Toxoplasma gondii nucleoside-triphosphatase (TGGT1_360830) [S7UZG2]

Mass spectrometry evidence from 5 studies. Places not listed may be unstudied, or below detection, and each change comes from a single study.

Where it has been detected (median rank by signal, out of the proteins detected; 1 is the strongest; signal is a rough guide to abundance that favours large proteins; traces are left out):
* cultured cells | rank 260 of 2600 (1 study)
* tachyzoites | rank 680 of 4400 (3 studies, 490 to 910)

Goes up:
* cultured human cells | Toxoplasma gondii infection vs uninfected | quantified only in infected (n=6)
* Toxoplasma gondii GT1 tachyzoites purified from infected human foreskin fibroblast cultures | iron depletion (deferoxamine) vs control | 1.6× (n=3)